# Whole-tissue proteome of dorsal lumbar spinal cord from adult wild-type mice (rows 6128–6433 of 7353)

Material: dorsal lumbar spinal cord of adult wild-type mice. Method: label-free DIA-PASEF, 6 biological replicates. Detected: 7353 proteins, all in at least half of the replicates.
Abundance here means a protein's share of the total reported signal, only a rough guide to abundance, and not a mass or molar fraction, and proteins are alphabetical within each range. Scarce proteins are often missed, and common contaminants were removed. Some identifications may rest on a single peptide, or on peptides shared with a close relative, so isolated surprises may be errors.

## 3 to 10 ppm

| gene | accession | name |
| --- | --- | --- |
| Abcd1 | P48410 | ATP-binding cassette sub-family D member 1 |
| Abhd5 | Q9DBL9 | 1-acylglycerol-3-phosphate O-acyltransferase ABHD5 |
| Actn3 | O88990 | Alpha-actinin-3 |
| Adgrv1 | Q8VHN7 | Adhesion G-protein coupled receptor V1 |
| Amd1/Amd2 | P0DMN7 | S-adenosylmethionine decarboxylase proenzyme 1 |
| Ankrd13c | Q3UX43 | Ankyrin repeat domain-containing protein 13C |
| Ankrd55 | Q8BLD6 | Ankyrin repeat domain-containing protein 55 |
| Apbb2 | Q9DBR4 | Amyloid beta precursor protein binding family B member 2 |
| Apc2 | Q9Z1K7 | Adenomatous polyposis coli protein 2 |
| Aph1a | Q8BVF7 | Gamma-secretase subunit APH-1A |
| Arap2 | Q8BZ05 | Arf-GAP with Rho-GAP domain, ANK repeat and PH domain-containing protein 2 |
| Arhgef28 | P97433 | Rho guanine nucleotide exchange factor 28 |
| Asic2 | Q925H0 | Acid-sensing ion channel 2 |
| Asphd1 | Q2TA57 | Aspartate beta-hydroxylase domain-containing protein 1 |
| Asphd2 | Q80VP9 | Aspartate beta-hydroxylase domain-containing protein 2 |
| Atxn1 | P54254 | Ataxin-1 |
| Aven | Q9D9K3 | Cell death regulator Aven |
| Baiap2l1 | Q9DBJ3 | BAR/IMD domain-containing adapter protein 2-like 1 |
| Bap18 | Bap18 |  |
| Bbs4 | Q8C1Z7 | BBSome complex member BBS4 |
| Bin2 | D3Z6Q9 | Bridging integrator 2 |
| Birc2 | Q62210 | Baculoviral IAP repeat-containing protein 2 |
| Bloc1s1 | O55102 | Biogenesis of lysosome-related organelles complex 1 subunit 1 |
| Bnip3l | Q9Z2F7 | BCL2/adenovirus E1B 19 kDa protein-interacting protein 3-like |
| C4b | P01029 | Complement C4-B |
| Cacna1c | Q01815 | Voltage-dependent L-type calcium channel subunit alpha-1C |
| Carmil3 | Q3UFQ8 | Capping protein, Arp2/3 and myosin-I linker protein 3 |
| Caskin2 | Q8VHK1 | Caskin-2 |
| Cbr2 | P08074 | Carbonyl reductase [NADPH] 2 |
| Ccdc137 | Q8R0K4 | Coiled-coil domain-containing protein 137 |
| Ccdc167 | Q9D162 | Coiled-coil domain-containing protein 167 |
| Ccdc186 | Q8C9S4 | Coiled-coil domain-containing protein 186 |
| Ccdc190 | Q3URK1 | Coiled-coil domain-containing protein 190 |
| Cdc27 | A2A6Q5 | Cell division cycle protein 27 homolog |
| Cdh6 | P97326 | Cadherin-6 |
| Cdk11b | P24788 | Cyclin-dependent kinase 11B |
| Celf6 | Q7TN33 | CUGBP Elav-like family member 6 |
| Cep131 | Q62036 | Centrosomal protein of 131 kDa |
| Cfb | P04186 | Complement factor B |
| Cfd | P03953 | Complement factor D |
| Chchd7 | Q8K2Q5 | Coiled-coil-helix-coiled-coil-helix domain-containing protein 7 |
| Chgb | P16014 | Secretogranin-1 |
| Chrna4 | O70174 | Neuronal acetylcholine receptor subunit alpha-4 |
| Chst10 | Q6PGK7 | Carbohydrate sulfotransferase 10 |
| Ciao2a | Q9DCL2 | Cytosolic iron-sulfur assembly component 2A |
| Cib1 | Q9Z0F4 | Calcium and integrin-binding protein 1 |
| Clstn2 | Q9ER65 | Calsyntenin-2 |
| Cml1 | Cml1 |  |
| Cmya5 | Q70KF4 | Cardiomyopathy-associated protein 5 |
| Cntn3 | Q07409 | Contactin-3 |
| Col7a1 | Q63870 | Collagen alpha-1(VII) chain |
| Crybb1 | Q9WVJ5 | Beta-crystallin B1 |
| Csmd3 | Q80T79 | CUB and sushi domain-containing protein 3 |
| Ctbs | Q8R242 | Di-N-acetylchitobiase |
| Ctu1 | Q99J10 | Cytoplasmic tRNA 2-thiolation protein 1 |
| Cyp4f14 | Q9EP75 | Leukotriene-B4 omega-hydroxylase 3 |
| Cyp7b1 | Q60991 | Cytochrome P450 7B1 |
| Dcaf1 | Q80TR8 | DDB1- and CUL4-associated factor 1 |
| Dcp1a | Q91YD3 | mRNA-decapping enzyme 1A |
| Ddx50 | Q99MJ9 | ATP-dependent RNA helicase DDX50 |
| Ddx58 | Ddx58 |  |
| Decr2 | Q9WV68 | Peroxisomal 2,4-dienoyl-CoA reductase [(3E)-enoyl-CoA-producing] |
| Diaph2 | O70566 | Protein diaphanous homolog 2 |
| Dmap1 | Q9JI44 | DNA methyltransferase 1-associated protein 1 |
| Dnajc18 | Q9CZJ9 | DnaJ homolog subfamily C member 18 |
| Dok7 | Q18PE0 | Protein Dok-7 |
| Dph1 | Q5NCQ5 | 2-(3-amino-3-carboxypropyl)histidine synthase subunit 1 |
| Dzip3 | Q7TPV2 | E3 ubiquitin-protein ligase DZIP3 |
| Ebna1bp2 | Q9D903 | Probable rRNA-processing protein EBP2 |
| Ece2/Eef1akmt4-Ece2 | B2RQR8 | Endothelin-converting enzyme 2 |
| Egf | P01132 | Pro-epidermal growth factor |
| Eif4enif1 | Q9EST3 | Eukaryotic translation initiation factor 4E transporter |
| Elovl1 | Q9JLJ5 | Very long chain fatty acid elongase 1 |
| Epb42 | P49222 | Protein 4.2 |
| Epha5 | Q60629 | Ephrin type-A receptor 5 |
| Ephb1 | Q8CBF3 | Ephrin type-B receptor 1 |
| Ercc4 | Q9QZD4 | DNA repair endonuclease XPF |
| Exosc2 | Q8VBV3 | Exosome complex component RRP4 |
| Exosc4 | Q921I9 | Exosome complex component RRP41 |
| F2 | P19221 | Prothrombin |
| Fam107b | Q3TGF2 | Protein FAM107B |
| Fam219a | Q9D772 | Protein FAM219A |
| Fbxo38 | Q8BMI0 | F-box only protein 38 |
| Fbxo44 | Q8BK26 | F-box only protein 44 |
| Fbxw11 | Q5SRY7 | F-box/WD repeat-containing protein 11 |
| Fhip1b | Q3U2I3 | FHF complex subunit HOOK-interacting protein 1B |
| Flrt2 | Q8BLU0 | Leucine-rich repeat transmembrane protein FLRT2 |
| Fuom | Q8R2K1 | Fucose mutarotase |
| Fzd1 | O70421 | Frizzled-1 |
| Galnt17 | Q7TT15 | Polypeptide N-acetylgalactosaminyltransferase 17 |
| Gas2l1 | Q8JZP9 | GAS2-like protein 1 |
| Gfod2 | Q9CYH5 | Glucose-fructose oxidoreductase domain-containing protein 2 |
| Gng11 | P61953 | Guanine nucleotide-binding protein G(I)/G(S)/G(O) subunit gamma-11 |
| Golph3l | Q8R088 | Golgi phosphoprotein 3-like |
| Gorab | Q8BRM2 | RAB6-interacting golgin |
| Gpr107 | Q8BUV8 | Protein GPR107 |
| Grk5/Grk6 | Q8VEB1 | G protein-coupled receptor kinase 5 |
| Hdac8 | Q8VH37 | Histone deacetylase 8 |
| Hypk | Q9CR41 | Huntingtin-interacting protein K |
| Iffo1 | Q8BXL9 | Non-homologous end joining factor IFFO1 |
| Ifit1 | Q64282 | Antiviral innate immune response effector IFIT1 |
| Ifitm2 | Q99J93 | Interferon-induced transmembrane protein 2 |
| Ifitm3 | Q9CQW9 | Interferon-induced transmembrane protein 3 |
| Igf1r | Q60751 | Insulin-like growth factor 1 receptor |
| Igfbp7 | Q61581 | Insulin-like growth factor-binding protein 7 |
| Ighg | P01863 | Ig gamma-2A chain C region, A allele |
| Ints1 | Q6P4S8 | Integrator complex subunit 1 |
| Ints3 | Q7TPD0 | Integrator complex subunit 3 |
| Ints7 | Q7TQK1 | Integrator complex subunit 7 |
| Irf2bp1 | Q8R3Y8 | Interferon regulatory factor 2-binding protein 1 |
| Irf2bpl | Q8K3X4 | Probable E3 ubiquitin-protein ligase IRF2BPL |
| Isy1 | Q69ZQ2 | Pre-mRNA-splicing factor ISY1 homolog |
| Itgb5 | O70309 | Integrin beta-5 |
| Itih1 | Q61702 | Inter-alpha-trypsin inhibitor heavy chain H1 |
| Itih4 | A6X935 | Inter alpha-trypsin inhibitor, heavy chain 4 |
| Itprid2 | Q922B9 | Protein ITPRID2 |
| Ivns1abp | Q920Q8 | Influenza virus NS1A-binding protein homolog |
| Jph2 | Q9ET78 | Junctophilin-2 |
| Jph4 | Q80WT0 | Junctophilin-4 |
| Kcnb2 | A6H8H5 | Potassium voltage-gated channel subfamily B member 2 |
| Kcnk1 | O08581 | Potassium channel subfamily K member 1 |
| Kcnn3 | P58391 | Small conductance calcium-activated potassium channel protein 3 |
| Kctd13 | Q8BGV7 | BTB/POZ domain-containing adapter for CUL3-mediated RhoA degradation protein 1 |
| Kif13a | Q9EQW7 | Kinesin-like protein KIF13A |
| Ldb1 | P70662 | LIM domain-binding protein 1 |
| Ldb3 | Q9JKS4 | LIM domain-binding protein 3 |
| Ldlrap1 | Q8C142 | Low density lipoprotein receptor adapter protein 1 |
| Lipt1 | Q8VCM4 | Lipoyl amidotransferase LIPT1, mitochondrial |
| Lrrc75a | Q7TSF4 | Leucine-rich repeat-containing protein 75A |
| Lyrm9 | Q3UN90 | LYR motif-containing protein 9 |
| Lztr1 | Q9CQ33 | Leucine-zipper-like transcriptional regulator 1 |
| Mad2l1bp | Q9DCX1 | MAD2L1-binding protein |
| Manea | Q6NXH2 | Glycoprotein endo-alpha-1,2-mannosidase |
| Maneal | Q6P1J0 | Glycoprotein endo-alpha-1,2-mannosidase-like protein |
| Map3k7 | Q62073 | Mitogen-activated protein kinase kinase kinase 7 |
| Mapkapk2 | P49138 | MAP kinase-activated protein kinase 2 |
| Marchf6 | Q6ZQ89 | E3 ubiquitin-protein ligase MARCHF6 |
| Mblac1 | Q8BWY4 | Metallo-beta-lactamase domain-containing protein 1 |
| Mcoln1 | Q99J21 | Mucolipin-1 |
| Med30 | Q9CQI9 | Mediator of RNA polymerase II transcription subunit 30 |
| Mef2d | Q63943 | Myocyte-specific enhancer factor 2D |
| Mettl16 | Q9CQG2 | RNA N(6)-adenosine-methyltransferase METTL16 |
| Mfsd1 | Q9DC37 | Lysosomal dipeptide transporter MFSD1 |
| Mfsd10 | Q9D2V8 | Major facilitator superfamily domain-containing protein 10 |
| Mfsd4a | Q6PDC8 | Major facilitator superfamily domain-containing protein 4A |
| Mkln1 | O89050 | Muskelin |
| Mmd2 | Q8R189 | Monocyte to macrophage differentiation factor 2 |
| Mmtag2 | Q99LX5 | Multiple myeloma tumor-associated protein 2 homolog |
| Mocs1 | Q5RKZ7 | Molybdenum cofactor biosynthesis protein 1 |
| Mospd1 | Q8VEL0 | Motile sperm domain-containing protein 1 |
| Mpped2 | Q9CZJ0 | Metallophosphoesterase MPPED2 |
| Mre11 | Q61216 | Double-strand break repair protein MRE11 |
| Mrm3 | Q5ND52 | rRNA methyltransferase 3, mitochondrial |
| Mrpl57 | Q9CQF8 | Large ribosomal subunit protein mL63 |
| Mt1 | P02802 | Metallothionein-1 |
| Mtg1 | Q8R2R6 | Mitochondrial ribosome-associated GTPase 1 |
| Mtmr3 | Q8K296 | Phosphatidylinositol-3,5-bisphosphate 3-phosphatase MTMR3 |
| Mttp | O08601 | Microsomal triglyceride transfer protein large subunit |
| Mup2 | P11589 | Major urinary protein 2 |
| Mycbp | Q9EQS3 | c-Myc-binding protein |
| N4bp1 | Q6A037 | NEDD4-binding protein 1 |
| Nacc1 | Q7TSZ8 | Nucleus accumbens-associated protein 1 |
| Nacc2 | Q9DCM7 | Nucleus accumbens-associated protein 2 |
| Nelfe | P19426 | Negative elongation factor E |
| Neu3 | Q9JMH7 | Sialidase-3 |
| Nfat5 | Q9WV30 | Nuclear factor of activated T-cells 5 |
| Nfic | P70255 | Nuclear factor 1 C-type |
| Nfyc | P70353 | Nuclear transcription factor Y subunit gamma |
| Nmnat2 | Q8BNJ3 | Nicotinamide/nicotinic acid mononucleotide adenylyltransferase 2 |
| Noa1 | Q9JJG9 | Nitric oxide-associated protein 1 |
| Nol6 | Q8R5K4 | Nucleolar protein 6 |
| Nop2 | Q922K7 | 28S rRNA (cytosine-C(5))-methyltransferase |
| Npm3 | Q9CPP0 | Nucleoplasmin-3 |
| Nr3c1 | P06537 | Glucocorticoid receptor |
| Nrg3 | O35181 | Pro-neuregulin-3, membrane-bound isoform |
| Nrip3 | Q9JJR9 | Nuclear receptor-interacting protein 3 |
| Nrm | Q8VC65 | Nurim |
| Ogfrl1 | Q8VE52 | Opioid growth factor receptor-like protein 1 |
| Ormdl1 | Q921I0 | ORM1-like protein 1 |
| Os9 | Q8K2C7 | Protein OS-9 |
| Pafah2 | Q8VDG7 | Platelet-activating factor acetylhydrolase 2, cytoplasmic |
| Palld | Q9ET54 | Palladin |
| Pbrm1 | Q8BSQ9 | Protein polybromo-1 |
| Pbx1 | P41778 | Pre-B-cell leukemia transcription factor 1 |
| Pdcd2 | P46718 | Programmed cell death protein 2 |
| Pdpn | Q62011 | Podoplanin |
| Peg3 | Q3URU2 | Paternally-expressed gene 3 protein |
| Pex1 | Q5BL07 | Peroxisomal ATPase PEX1 |
| Pex26 | Q8BGI5 | Peroxisome assembly protein 26 |
| Pf4 | Q9Z126 | Platelet factor 4 |
| Pja1 | O55176 | E3 ubiquitin-protein ligase Praja-1 |
| Plat | P11214 | Tissue-type plasminogen activator |
| Plekha2 | Q9ERS5 | Pleckstrin homology domain-containing family A member 2 |
| Plod1 | Q9R0E2 | Procollagen-lysine,2-oxoglutarate 5-dioxygenase 1 |
| Plpp7 | Q91WB2 | Inactive phospholipid phosphatase 7 |
| Plxna3 | P70208 | Plexin-A3 |
| Plxnc1 | Q9QZC2 | Plexin-C1 |
| Pmvk | Q9D1G2 | Phosphomevalonate kinase |
| Pofut2 | Q8VHI3 | GDP-fucose protein O-fucosyltransferase 2 |
| Pogz | Q8BZH4 | Pogo transposable element with ZNF domain |
| Polr2l | P62876 | DNA-directed RNA polymerases I, II, and III subunit RPABC5 |
| Polr3d | Q91WD1 | DNA-directed RNA polymerase III subunit RPC4 |
| Ppil4 | Q9CXG3 | Peptidyl-prolyl cis-trans isomerase-like 4 |
| Ppp1r37 | Q8BKR5 | Protein phosphatase 1 regulatory subunit 37 |
| Ppp2r1b | Q7TNP2 | Serine/threonine-protein phosphatase 2A 65 kDa regulatory subunit A beta isoform |
| Ppwd1 | Q8CEC6 | Peptidylprolyl isomerase domain and WD repeat-containing protein 1 |
| Prkcz | Q02956 | Protein kinase C zeta type |
| Prkd1 | Q62101 | Serine/threonine-protein kinase D1 |
| Prpf38a | Q4FK66 | Pre-mRNA-splicing factor 38A |
| Prrc2b | Q7TPM1 | Protein PRRC2B |
| Psmd10 | Q9Z2X2 | 26S proteasome non-ATPase regulatory subunit 10 |
| Psmg3 | Q9CZH3 | Proteasome assembly chaperone 3 |
| Ptgr1 | Q91YR9 | Prostaglandin reductase 1 |
| Ptpn6 | P29351 | Tyrosine-protein phosphatase non-receptor type 6 |
| Ptprm | P28828 | Receptor-type tyrosine-protein phosphatase mu |
| Pxmp4 | Q9JJW0 | Peroxisomal membrane protein 4 |
| Qprt | Q91X91 | Nicotinate-nucleotide pyrophosphorylase [carboxylating] |
| Rasal1 | Q9Z268 | RasGAP-activating-like protein 1 |
| Rassf5 | Q5EBH1 | Ras association domain-containing protein 5 |
| Rbm4b | Q8VE92 | RNA-binding protein 4B |
| Rbm5 | Q91YE7 | RNA-binding protein 5 |
| Rcor3 | Q6PGA0 | REST corepressor 3 |
| Rell1 | Q8K2J7 | RELT-like protein 1 |
| Reln | Q60841 | Reelin |
| Rfc1 | P35601 | Replication factor C subunit 1 |
| Rfc2 | Q9WUK4 | Replication factor C subunit 2 |
| Rgn | Q64374 | Regucalcin |
| Rhbdd2 | Q8VEK2 | Rhomboid domain-containing protein 2 |
| Rnaseh2c | Q9CQ18 | Ribonuclease H2 subunit C |
| Rngtt | O55236 | mRNA-capping enzyme |
| Rpgr | Q9R0X5 | X-linked retinitis pigmentosa GTPase regulator |
| Rsrc2 | A2RTL5 | Arginine/serine-rich coiled-coil protein 2 |
| Saal1 | Q9D2C2 | Protein SAAL1 |
| Sap30bp | Q02614 | SAP30-binding protein |
| Scg3 | P47867 | Secretogranin-3 |
| Sdhaf1 | Q3U276 | Succinate dehydrogenase assembly factor 1, mitochondrial |
| Senp3 | Q9EP97 | Sentrin-specific protease 3 |
| Senp7 | Q8BUH8 | Sentrin-specific protease 7 |
| Sephs2 | P97364 | Selenide, water dikinase 2 |
| Serpina3n | Q91WP6 | Serine protease inhibitor A3N |
| Serpinf2 | Q61247 | Alpha-2-antiplasmin |
| Sgcd | P82347 | Delta-sarcoglycan |
| Sharpin | Q91WA6 | Sharpin |
| Sike1 | Q9CPR7 | Suppressor of IKBKE 1 |
| Slc25a36 | Q922G0 | Solute carrier family 25 member 36 |
| Slc35a1 | Q61420 | CMP-sialic acid transporter |
| Slc35f1 | Q8BGK5 | Solute carrier family 35 member F1 |
| Slc45a1 | Q8BIV7 | Proton-associated sugar transporter A |
| Smg6 | P61406 | Telomerase-binding protein EST1A |
| Smg8 | Q8VE18 | Nonsense-mediated mRNA decay factor SMG8 |
| Smim5 | Q8BT42 | Small integral membrane protein 5 |
| Smpdl3a | P70158 | Cyclic GMP-AMP phosphodiesterase SMPDL3A |
| Spats2 | Q8K1N4 | Spermatogenesis-associated serine-rich protein 2 |
| Spats2l | Q91WJ7 | SPATS2-like protein |
| Sqle | P52019 | Squalene monooxygenase |
| St8sia3 | Q64689 | Alpha-N-acetylneuraminate alpha-2,8-sialyltransferase ST8SIA3 |
| Stum | Q0VBF8 | Protein stum homolog |
| Syt9 | Q9R0N9 | Synaptotagmin-9 |
| Tbc1d20 | Q9D9I4 | TBC1 domain family member 20 |
| Tbc1d8b | A3KGB4 | TBC1 domain family member 8B |
| Tbpl1 | P62340 | TATA box-binding protein-like 1 |
| TCAIM | Q66JZ4 | T-cell activation inhibitor, mitochondrial |
| Telo2 | Q9DC40 | Telomere length regulation protein TEL2 homolog |
| Terf2 | O35144 | Telomeric repeat-binding factor 2 |
| Terf2ip | Q91VL8 | Telomeric repeat-binding factor 2-interacting protein 1 |
| Thoc6 | Q5U4D9 | THO complex subunit 6 homolog |
| Thoc7 | Q7TMY4 | THO complex subunit 7 homolog |
| Thra | P63058 | Thyroid hormone receptor alpha |
| Tlcd1 | Q99JT6 | TLC domain-containing protein 1 |
| Tmbim1 | Q8BJZ3 | Protein lifeguard 3 |
| Tmed3 | Q78IS1 | Transmembrane emp24 domain-containing protein 3 |
| Tmem129 | Q8K304 | E3 ubiquitin-protein ligase TM129 |
| Tmem132a | Q922P8 | Transmembrane protein 132A |
| Tmem145 | Q8C4U2 | Transmembrane protein 145 |
| Tmem255a | Q8BHW5 | Transmembrane protein 255A |
| Tmf1 | B9EKI3 | TATA element modulatory factor |
| Tnip1 | Q9WUU8 | TNFAIP3-interacting protein 1 |
| Tnni2 | P13412 | Troponin I, fast skeletal muscle |
| Tp53bp2 | Q8CG79 | Apoptosis-stimulating of p53 protein 2 |
| Trmt61a | Q80XC2 | tRNA (adenine(58)-N(1))-methyltransferase catalytic subunit TRMT61A |
| Trpc4ap | Q9JLV2 | Short transient receptor potential channel 4-associated protein |
| Ttc8 | Q8VD72 | Tetratricopeptide repeat protein 8 |
| Tubg2 | Q8VCK3 | Tubulin gamma-2 chain |
| Ubap1 | Q8BH48 | Ubiquitin-associated protein 1 |
| Unc119/Unc119b | Q9Z2R6 | Protein unc-119 homolog A |
| Usf2 | Q64705 | Upstream stimulatory factor 2 |
| Usp53 | P15975 | Ubiquitin carboxyl-terminal hydrolase 53 |
| Vwa5b1 | A9Z1V5 | von Willebrand factor A domain-containing protein 5B1 |
| Vwa7 | Q9JHA8 | von Willebrand factor A domain-containing protein 7 |
| Vwc2 | Q8C8N3 | Brorin |
| Wdr19 | Q3UGF1 | WD repeat-containing protein 19 |
| Wdr24 | Q8CFJ9 | GATOR2 complex protein WDR24 |
| Wdr35 | Q8BND3 | WD repeat-containing protein 35 |
| Xrcc4 | Q924T3 | DNA repair protein XRCC4 |
| Xrcc5 | P27641 | X-ray repair cross-complementing protein 5 |
| Xylb | Q3TNA1 | Xylulose kinase |
| Yipf3 | Q3UDR8 | Protein YIPF3 |
| Zbtb20 | Q8K0L9 | Zinc finger and BTB domain-containing protein 20 |
| Zc3h18 | Q0P678 | Zinc finger CCCH domain-containing protein 18 |
| Zc3hav1 | Q3UPF5 | Zinc finger CCCH-type antiviral protein 1 |
| Zc3hc1 | Q80YV2 | Zinc finger C3HC-type protein 1 |
| Zmynd11 | Q8R5C8 | Zinc finger MYND domain-containing protein 11 |
| Znf622 | Q91VY9 | Cytoplasmic 60S subunit biogenesis factor ZNF622 |
| Znrd2 | P56873 | Protein ZNRD2 |
| Zrsr1 | Zrsr1 |  |
| Zswim8 | Q3UHH1 | Zinc finger SWIM domain-containing protein 8 |